Title: Pseudomonas aeruginosa ureD (Urease accessory protein UreD) [Q9HUU9]

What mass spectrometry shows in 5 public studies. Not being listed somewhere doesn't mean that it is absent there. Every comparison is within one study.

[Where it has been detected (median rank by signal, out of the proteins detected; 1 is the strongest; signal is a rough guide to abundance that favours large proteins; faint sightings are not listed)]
cultured cells (Pseudomonas aeruginosa with Pseudomonas phage phiKZ) — rank 800 of 3300 (1 study)
cultured cells — rank 1400 of 3600 (2 studies, 780 to 2000)
cultured cells (Pseudomonas aeruginosa with Pseudomonas phage WCHPA-P1) — rank 2200 of 3400 (1 study)

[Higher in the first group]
Pseudomonas aeruginosa UCBPP-PA14 cells in MOPS minimal medium | nutrient-replete growth vs 48 h nitrogen starvation | 1.7× (n=4)
Pseudomonas aeruginosa PA14 liquid cultures | 6 h vs 1 h of growth | 12× (n=4)